== Fahd1 (Oxaloacetate tautomerase FAHD1, mitochondrial), Mus musculus ==

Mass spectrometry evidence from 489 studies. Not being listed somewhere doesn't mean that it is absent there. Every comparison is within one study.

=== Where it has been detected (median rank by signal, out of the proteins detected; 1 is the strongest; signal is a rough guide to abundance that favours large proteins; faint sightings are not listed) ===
  kidney tubules | #440 of 6100 (2 studies, 410 to 470)
  kidney | #590 of 4800 (28 studies, middle half 460 to 850)
  heart infarct border zone | #490 of 2900 (1 study)
  heart | #600 of 3400 (37 studies, middle half 450 to 860)
  astrocytes | #810 of 6200 (1 study)
  small intestine epithelium | #680 of 4200 (2 studies, 510 to 840)
  feces (microbial community with Mus musculus) | #310 of 750 (1 study)
  heart left ventricle | #600 of 2900 (7 studies, 490 to 2400)
  brown adipose tissue | #770 of 4500 (10 studies, middle half 740 to 890)
  primary hepatocytes | #830 of 4900 (2 studies, 740 to 920)
  intestine | #960 of 6000 (4 studies, 220 to 1100)
  diaphragm | #980 of 6100 (1 study)
  left ventricle | #880 of 4600 (7 studies, 170 to 1500)
  jejunum | #910 of 4500 (4 studies, 590 to 1900)
  liver | #960 of 4700 (93 studies, middle half 750 to 1200)
  renal proximal tubule cells | #650 of 2000 (1 study)
  rectus femoris muscle | #750 of 2700 (1 study)
  dentate gyrus | #1000 of 4700 (1 study)
  kidney cortex | #620 of 1700 (1 study)
  soleus muscle | #980 of 4200 (7 studies, 530 to 1600)
  right ventricle | #1100 of 4800 (4 studies, 500 to 1300)
  kidney glomerulus | #1400 of 8800 (1 study)
  skeletal muscle fibers | #670 of 1800 (1 study)
  intestinal epithelial cells | #1300 of 7300 (1 study)
  left atrium | #1200 of 5300 (2 studies, 940 to 1400)
  cardiomyocytes | #680 of 1800 (3 studies, 560 to 690)
  colon epithelial cells | #1200 of 5800 (4 studies, 660 to 1400)
  large intestine | #1400 of 7300 (1 study)
  adipose tissue | #1300 of 6500 (1 study)
  small intestine | #1300 of 6000 (2 studies)
  pancreatic islets | #1300 of 5900 (5 studies, 480 to 2600)
  urine | #750 of 2000 (1 study)
  Purkinje cells | #880 of 2600 (1 study)
  muscle-tendon junction | #1000 of 3400 (1 study)
  right atrium | #1300 of 5500 (2 studies, 1000 to 1600)
  skeletal muscle | #1100 of 3500 (14 studies, middle half 880 to 1300)
  sperm | #1200 of 4200 (3 studies, 1200 to 2100)
  gastrocnemius muscle | #1100 of 3100 (6 studies, 580 to 1500)
  muscle | #1100 of 3500 (2 studies, 800 to 1500)
  cortex | #1300 of 4200 (3 studies, 1000 to 1900)
  quadriceps muscle | #1300 of 4200 (2 studies, 1200 to 1500)
  cecal contents (microbial community with Mus musculus) | #890 of 1800 (1 study)
  hepatocytes | #1300 of 3900 (5 studies, 370 to 1600)
  glomerulus | #1500 of 5100 (4 studies, 1300 to 3800)
  ileum | #1700 of 6100 (1 study)
  cecum | #1400 of 4200 (1 study)
  kidney (Mus musculus with Mouse kidney parvovirus) | #1000 of 2100 (1 study)
  prefrontal cortex | #1800 of 6200 (3 studies, 1600 to 2600)
  subcutaneous white adipose tissue | #1900 of 7100 (2 studies, 760 to 3000)
  distal colon | #1800 of 6000 (1 study)
  spinal cord | #1400 of 3500 (3 studies, 1100 to 2000)
  intestinal organoids | #1600 of 4600 (3 studies, 1500 to 2700)
  hypothalamus | #1800 of 6200 (6 studies, 1200 to 3100)
  colon epithelium (Mus musculus with Citrobacter rodentium) | #1900 of 6300 (1 study)
  tibialis anterior muscle | #1000 of 2000 (3 studies, 650 to 1500)
  brain endothelial cells | #1700 of 4900 (4 studies, 1400 to 1900)
  nucleus accumbens | #1800 of 5400 (1 study)
  neuroblastoma tumor | #2200 of 8200 (2 studies, 1600 to 2800)
  hippocampal graft (Homo sapiens with Mus musculus) | #2200 of 7600 (1 study)
  thalamus | #2300 of 8800 (1 study)
  stomach | #2200 of 7700 (3 studies, 2000 to 3600)
  proximal colon | #1900 of 5900 (1 study)
  pancreas | #2200 of 7400 (2 studies)
  gastric epithelial cells | #1700 of 4400 (1 study)
  reticulocytes | #1200 of 2000 (1 study)
  MIN6 cells | #2400 of 8300 (1 study)
  primary myoblasts | #2000 of 6000 (1 study)
  brain | #2000 of 5600 (35 studies, middle half 1700 to 2400)
  cortical GFP-negative cells | #1800 of 4700 (1 study)
  colon enterocytes | #1000 of 1500 (1 study)
  cerebellum | #2000 of 5500 (9 studies, middle half 1400 to 2200)
  cerebral cortex | #2200 of 6300 (11 studies, middle half 1900 to 2400)
  GT1-7 cells | #1800 of 4200 (1 study)
  type II pneumocytes | #1100 of 1600 (1 study)
  cultured hippocampal neurons | #1900 of 4400 (1 study)
  olfactory bulb | #1700 of 3600 (3 studies, 1700 to 4500)
  hippocampus | #1900 of 4500 (33 studies, middle half 1500 to 2300)
  spinal cord stem cell cultures | #2000 of 4900 (1 study)
  medial prefrontal cortex | #1500 of 2400 (1 study)
  motor cortex | #1400 of 2100 (1 study)
  cortical astrocytes | #2500 of 6500 (1 study)
  forebrain | #2100 of 4700 (2 studies, 1300 to 3000)
  RAW264.7 cells (Mus musculus with Streptococcus suis) | #1700 of 2800 (1 study)
  LLC cells | #2400 of 5500 (1 study)
  spermatogonia | #2800 of 7300 (1 study)
  subcutaneous adipose tissue | #3100 of 8700 (1 study)
  striatum | #2700 of 6100 (6 studies, 1600 to 4300)
  lens | #1900 of 3200 (1 study)
  BV-2 cells | #3100 of 8100 (1 study)
  retina | #2500 of 5300 (6 studies, 1500 to 3900)
  cortical neurons | #2900 of 7300 (2 studies, 2600 to 3300)
  calvarial osteoblasts | #2400 of 4800 (1 study)
  KPK cells | #2100 of 3700 (1 study)
  epididymal white adipose tissue | #2800 of 6200 (3 studies, 810 to 2900)
  mesangial cells | #2100 of 3500 (1 study)
  ventral tegmental area | #2000 of 3200 (1 study)
  thoracic aorta | #3200 of 7900 (1 study)
  colon | #2400 of 4400 (8 studies, middle half 2000 to 2900)
  sublingual gland | #2200 of 3900 (1 study)
  Hepa 1-6 cells | #2800 of 6100 (2 studies, 1400 to 4200)
  round spermatids | #2800 of 6100 (2 studies, 2600 to 3000)
  bEnd.3 cells | #2700 of 5300 (2 studies, 2600 to 2800)
  fibroblasts | #2900 of 6400 (2 studies, 2700 to 3200)
  corpus callosum | #2600 of 5100 (2 studies, 2400 to 2900)
  mixed forebrain culture | #2100 of 3300 (1 study)
  ovary | #3100 of 6900 (2 studies, 2600 to 3600)
  E0771 cells | #2900 of 6000 (1 study)
  osteoclasts | #2200 of 3400 (1 study)
  Paneth cells | #2500 of 4600 (1 study)
  pelvis | #2900 of 6100 (1 study)
  kidney medullary cells | #2400 of 4200 (1 study)
  circle of Willis | #2400 of 4000 (1 study)
  hepatoma cells | #3500 of 8600 (1 study)
  Paneth cells (Mus musculus with Salmonella enterica) | #2600 of 4600 (1 study)
  cortical cultures (Mus musculus with Human alphaherpesvirus 1) | #2400 of 4100 (1 study)
  KP-1 cells | #2300 of 3600 (1 study)
  cardiac outflow tract | #3000 of 6200 (1 study)
  tendon | #2300 of 3600 (1 study)
  spinal cord neural stem cells | #2800 of 5400 (1 study)
  NSC-34 cells | #3100 of 6300 (1 study)
  aorta | #2600 of 4400 (3 studies, 1900 to 2600)
  NCU10K cells | #2300 of 3600 (1 study)
  podocytes | #2300 of 3500 (1 study)
  pancreatic cancer cells | #3300 of 7100 (1 study)
  hippocampal neurons | #3500 of 8000 (1 study)
  testis | #3500 of 7800 (4 studies, 2900 to 4800)
  hematopoietic progenitor cells | #3200 of 6600 (1 study)
  cortical cultures | #2600 of 4200 (1 study)
  pluripotent stem cells | #3300 of 7000 (1 study)
  frontal cortex | #3000 of 5400 (2 studies, 1600 to 4300)
  submandibular gland | #2500 of 3900 (1 study)
  embryonic cerebral cortex | #3200 of 6200 (2 studies, 3100 to 3200)
  cortico-hippocampal neurons | #2500 of 3800 (1 study)
  dorsal root ganglion | #3600 of 7900 (3 studies, 3000 to 5800)
  iKras PDAC cells | #2900 of 5100 (1 study)
  visceral adipose tissue | #3900 of 8700 (1 study)
  forearm bone | #3300 of 6400 (1 study)
  primary neurons | #4000 of 9200 (1 study)
  lung fibroblasts | #3500 of 7100 (1 study)
  intestinal crypts | #2700 of 4100 (1 study)
  preCFU-E bone marrow progenitors | #2800 of 4400 (1 study)
  femur | #3400 of 6200 (1 study)
  splenic red pulp macrophages | #3500 of 6400 (1 study)
  gonadal adipose tissue | #3500 of 6400 (1 study)
  lung | #3500 of 6300 (9 studies, middle half 2300 to 3800)
  glomerular endothelial cells | #2800 of 4000 (1 study)
  embryonic fibroblasts | #3900 of 7700 (7 studies, 1500 to 4900)
  RAW264.7 cells | #3200 of 5300 (3 studies, 2600 to 3400)
  colon (Mus musculus with Citrobacter rodentium) | #3100 of 4700 (1 study)
  spleen | #4000 of 8100 (7 studies, 2200 to 5400)
  sciatic nerve | #3800 of 6700 (2 studies, 2700 to 4800)
  immortalized bone marrow-derived macrophages | #3500 of 5700 (2 studies, 3100 to 4000)
  microglia | #3700 of 6000 (4 studies, 2200 to 4400)
  embryonic stem cells | #4000 of 7200 (4 studies, 2900 to 5200)
  B16 cells | #3600 of 5600 (1 study)
  N9 microglia | #3800 of 6300 (1 study)
  T cells | #3800 of 6100 (1 study)
  AML12 cells | #3700 of 5800 (2 studies, 2500 to 4800)
  mIMCD3 cells | #3600 of 5500 (1 study)
  LM3 cells | #3700 of 5800 (1 study)
  J774A.1 cells | #3800 of 5900 (1 study)
  bone marrow-derived macrophages | #4400 of 8000 (2 studies, 4000 to 4800)
  preosteoclasts | #3800 of 5600 (1 study)
  peritoneal macrophages | #4300 of 6800 (1 study)
  NIH-3T3 cells | #4400 of 6800 (1 study)
  blood progenitor cells | #4900 of 8300 (1 study)
  IMG microglial cells | #5000 of 8100 (1 study)
  gonadal white adipocytes | #4900 of 7600 (1 study)
  B16-F10 cells | #4900 of 7400 (1 study)
  CD8+ T cells | #5000 of 7700 (1 study)
  glomeruli | #5700 of 9700 (1 study)
  C2C12 cells | #5000 of 7200 (1 study)
  mammary xenograft tumor (Homo sapiens with Mus musculus) | #5500 of 8100 (1 study)

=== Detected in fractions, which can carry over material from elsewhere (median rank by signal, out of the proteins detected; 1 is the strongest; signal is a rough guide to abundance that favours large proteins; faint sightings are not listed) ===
  kidney, nuclear extract | #150 of 7200 (1 study)
  kidney, mitochondria | #180 of 1600 (1 study)
  feces, extracellular proteins (Mus musculus with microbial community) | #89 of 370 (1 study)
  liver, nuclear extract | #380 of 6500 (1 study)
  primary hepatocytes, insoluble fraction | #320 of 2200 (1 study)
  heart, mitochondria | #260 of 1300 (5 studies, 230 to 310)
  kidney tubular epithelial cells, mitochondria | #280 of 1400 (1 study)
  skeletal muscle, mitochondria | #240 of 1000 (1 study)
  brown adipose tissue, mitochondria | #310 of 1200 (3 studies, 270 to 530)
  liver, mitochondria | #410 of 2000 (5 studies, 300 to 650)
  cerebellar neurons, axons | #330 of 1100 (1 study)
  brain, mitochondria | #600 of 2700 (2 studies, 550 to 640)
  liver, cytoplasm | #980 of 6600 (1 study)
  kidney, extracted fraction | #610 of 2300 (1 study)
  heart left ventricle, soluble fraction | #960 of 5500 (1 study)
  intestinal organoids, mitochondria | #760 of 2700 (1 study)
  hippocampus, synaptosomes | #1100 of 5300 (2 studies, 620 to 1600)
  gastrocnemius muscle, soluble fraction | #1100 of 4300 (1 study)
  liver, membranes | #990 of 3500 (1 study)
  mesothelial cells, membranes | #1100 of 3700 (1 study)
  cerebral cortex, synaptosomes | #1700 of 8100 (1 study)
  brain microvessels, microvascular fragments | #2200 of 9100 (1 study)
  striatum, synaptosomes | #2200 of 7800 (1 study)

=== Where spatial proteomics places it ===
  mitochondrion | cortical neurons, primary neurons, liver, E14TG2a cells

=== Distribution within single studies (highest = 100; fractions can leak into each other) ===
  kidney mitochondria 100, heart mitochondria 59, liver mitochondria 37, brown adipose tissue mitochondria 29
  right ventricle 100, left ventricle 99, right atrium 30, left atrium 26
  kidney 100, liver 46, cerebellum 37, telencephalon 30, down to lung 23
  kidney 100, liver 65, brain 43
  kidney 100, lung 4, spleen 1
  skeletal muscle 100, muscle-tendon junction 80, tendon 18
  BV-2 cells 100, microglia 17, cultured microglia 10
  kidney 100, liver 57, brain 42
  heart 100, kidney 73, skeletal muscle 45, liver 44, down to bone marrow 3
  dorsal spinal cord 100, sciatic nerve 45, dorsal root ganglion 31, paw skin 28

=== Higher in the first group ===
  activated vs naive, in primary B cells from mouse lymph nodes: 4× (n=3)
  4 weeks vs 1 week of age, in brain of C57BL/6J mice: 2.2× (n=9)
  Zbed6 knockout vs wild type, in C2C12 mouse myoblast cells: 2.1×
  germ-free vs conventional microbiota, in cecum of adult female C57BL/6J mice: 1.9× (n=7)
  mTOR inhibitor (48 h) vs untreated, in mouse E14 embryonic stem cells: 2.4× (n=3)
  96 h vs 0 h, in mouse embryonic stem cell-derived gastruloids: quantified only in 96 h (n=3)
  Ssbp1 knockout vs control, in ultrapure mitochondria isolated from hearts of 17-week-old mice: 1.5× (n=5)
  differentiated enterocyte-like state (Wnt inhibition with IWP-2) vs crypt-like state (Wnt stimulation with CHIR99021), in mini-gut organoids grown from mouse Lgr5+ intestinal stem cells in Matrigel: 7.5× (n=3)
  differentiated (Wnt inhibition, IWP-2) vs crypt-like (Wnt stimulation, CHIR99021), in mini-gut organoids grown in Matrigel from mouse Lgr5+ intestinal stem cells: 7× (n=3)
  4 weeks vs 1 week of age, in kidney of C57BL/6J mice: 3.4× (n=10)
  Cideb ASO vs control ASO, both on CDAHFD, in liver of mice fed a choline-deficient, L-amino acid-defined, high-fat diet: 1.7× (n=6)
  NPLC0393 vs no NPLC0393, both with CCl4, in liver of male C57BL/6 mice: 1.4× (n=3)
  IMT vs vehicle, both on a chow diet, in liver tissue of adult male C57BL/6N mice on a chow diet: 1.6× (n=3)
  IMT vs vehicle, both on a high-fat diet, in liver tissue of adult male C57BL/6N mice on a high-fat diet: 1.7× (n=3)
  p62 T352A knock-in vs p62 wild type, both with hepatocyte Atg7 knockout, in cytoplasmic fraction of livers from 3-month-old C57BL/6 mice: 1.7×
  Ndufs4 knockout vs non-targeting control, in allograft tumors of mouse melanoma cells grown in C57BL/6 mice: 1.4× (n=4)
  Cln3Δex7/8 homozygous vs control, at 12 months of age, in acutely isolated (CD11b MACS) microglia from mice: 1.6× (n=4)
  beta-cell Vps41 knockout vs floxed control, in pancreatic islets of female mice: 1.7× (n=3)
  24 h 2D culture of primary hepatocytes vs whole liver, in primary hepatocytes isolated from liver of adult male C57BL/6NTac mice and 2D-cultured vs liver of adult male C57BL/6NTac mice: 1.8× (n=8)
  zygotene vs leptotene spermatocytes, in sorted male germ cells from mouse testis: 1.6× (n=3)
  early diplotene vs late pachytene spermatocytes, in sorted male germ cells from mouse testis: 1.6× (n=3)
  cold (5 °C) vs thermoneutral (30 °C), 3 weeks, in subcutaneous white adipose tissue of male C57BL/6J mice: 4.4× (n=5)

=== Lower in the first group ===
  anti-CD40 (40 h) vs naive, in B cells purified from lymph nodes of adult C57BL/6 mice: 1.9× (n=3)
  anti-CD40 + IL-4 (40 h) vs naive, in B cells purified from lymph nodes of adult C57BL/6 mice: 3.9× (n=3)
  anti-IgM + anti-CD40 (40 h) vs naive, in B cells purified from lymph nodes of adult C57BL/6 mice: 2.1× (n=3)
  anti-IgM + anti-CD40 + IL-4 (40 h) vs naive, in B cells purified from lymph nodes of adult C57BL/6 mice: 1.6× (n=3)
  anti-IgM + IL-4 (40 h) vs naive, in B cells purified from lymph nodes of adult C57BL/6 mice: 1.9× (n=3)
  Igf2 GGCT motif deletion vs wild type, in C2C12 mouse myoblast cell lysates: 1.8×
  FOXK1 overexpression vs empty vector, non-stimulated, in primary CD4+ T cells from mice transduced with a Foxk1 vector vs primary CD4+ T cells from mice transduced with an empty vector: 1.9× (n=4)
  Citrobacter rodentium infection (14 days) vs uninfected, in epithelial Dhps-deleted mice, in isolated colonic epithelial cells of mice: 5.2× (n=3)
  epithelial Dhps deletion vs floxed control, both infected with Citrobacter rodentium, in isolated colonic epithelial cells of mice: 2.5× (n=3)
  wild-type C. rodentium-attached cells (6 dpi) vs uninfected, in EpCAM+ colonic epithelial cells sorted from distal colon of C57BL/6 mice: 2.5× (n=3)
  CRM12 C. rodentium-attached cells (6 dpi) vs uninfected, in EpCAM+ colonic epithelial cells sorted from distal colon of C57BL/6 mice: 2× (n=3)
  treated vs untreated, in distal colon of mice: 1.6× (n=8)
  Hpb infection (day 14) vs naive, in mast cell ST2 cKO mice, in duodenum of adult MCPT5Cre x ST2f/f mast cell ST2 conditional knockout mice: 1.8× (n=4)
  LPS (24 h) vs untreated, in wild type cells, in immortalized adult-derived mouse microglial (IMG) cells: 1.5× (n=3)
  wild-type Citrobacter rodentium infection vs uninfected, in intestinal epithelial cells isolated from the colon of mice: 2.1× (n=2)
  unilateral ureteral obstruction vs sham operation, in kidney of adult mice: 6.2× (n=5)
  liver-specific Uox knockout vs control, in kidney of mice with hepatocyte-specific Uox deletion and control mice: 1.5× (n=6)
  DEN-induced tumor vs nontumor tissue of DEN-treated mice, in mitochondria isolated from liver of adult C3H/HeJ mice: 1.6× (n=9)
  SEKI melanoma xenograft cachexia vs tumour-free controls, females, in liver of BALB/c nude mice: 1.6× (n=2)
  CCl4 vs olive oil control, in liver of male C57BL/6 mice: 1.4× (n=3)
  hepatocyte Tsc1 knockout with RagA GTP vs wild type, in livers of adult female mice after 24 h fasting: 1.4× (n=4)
  hepatocyte-specific Atg7 knockout vs control, in cytoplasmic fraction of livers from 3-month-old C57BL/6 mice: 1.6×
  hepatocyte Atg7 knockout with p62 S351A vs control, in cytoplasmic fraction of livers from 3-month-old C57BL/6 mice: 1.6×
  Maea conditional knockout (Vav1-Cre) vs wild type, in sorted blood reticulocytes of mice: 1.3× (n=2)
  4 weeks vs 1 week of age, in spleen of C57BL/6J mice: 1.8× (n=10)

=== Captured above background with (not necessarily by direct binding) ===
  photocatalyst CAT-S labeling vs no-catalyst control, in streptavidin pull-downs of mitochondrial proximity-labeled proteins from dissociated kidney cells of healthy C57BL/6 mice: 2.2× (n=3)
  Anxa1-Cre APEX2 pull-down vs Cre-negative control, Lrrk2 G2019S vehicle, in streptavidin pull-downs of APEX2-biotinylated proteins from the substantia nigra pars compacta of adult mice with Anxa1-Cre-targeted dopamine neurons: quantified only in G2019S vehicle (n=3)

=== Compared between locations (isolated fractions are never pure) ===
  dorsal spinal cord vs dorsal root ganglia, in Mus musculus: 3.3× higher (n=6)
  heart vs brown adipose tissue, in Mus musculus mitochondria: 2.2× higher (n=5)
  heart vs skeletal muscle mitochondria, fed, in Mus musculus mitochondria: 1.5× lower (n=5)
  kidney vs liver, in Mus musculus mitochondria: 2.7× higher (n=5)
  kidney vs brain, in Mus musculus: 2.3× higher (n=2)
  kidney vs liver, ZT4, in Mus musculus nuclear extract: 2.4× higher (n=3)
  kidney vs liver, ZT7, in Mus musculus nuclear extract: 3.4× higher (n=3)
  left atrium vs left ventricle, in heart tissue of mice: 3× lower (n=3)
  Lgr5-high cells vs Lgr5-low cells, in Mus musculus: 2× lower (n=12)
  liver vs heart, in Mus musculus mitochondria: 1.6× lower (n=5)
  lobule layer 8 vs lobule layer 1, in hepatocytes sorted by CD73 and E-cadherin from mouse liver: 1.5× higher (n=5)
  liver vs kidney, in Mus musculus: 2.1× lower (n=4)
  liver vs brain, in Mus musculus: 1.5× higher (n=2)
  liver vs brain, in Mus musculus: 1.3× higher (n=2)
  lung vs kidney, in Mus musculus: 24× lower (n=3)
  lung vs liver, ZT7, in Mus musculus nuclear extract: 5× lower (n=3)
  lung vs liver, ZT10, in Mus musculus nuclear extract: 19× lower (n=3)
  mesangial cells vs endothelial cells, in Mus musculus: 1.8× higher (n=5)
  pDC vs cDC2, in Mus musculus: 2.8× higher (n=4)
  outer nuclear layer vs photoreceptor segments, in control mice, in Mus musculus: 6.5× lower (n=6)
  right atrium vs right ventricle, in heart tissue of mice: 3.1× lower (n=3)
  epithelial cell-enriched fraction vs whole jejunum tissue, in Mus musculus: 2.2× higher (n=9)
  telencephalon vs cerebellum, in Mus musculus: 1.3× lower (n=4)
  tendon vs central muscle, in soleus muscle of mice, dissected into parts: 5.3× lower (n=4)
  tendon vs muscle-tendon junction, in soleus muscle of mice, dissected into parts: 4.2× lower (n=4)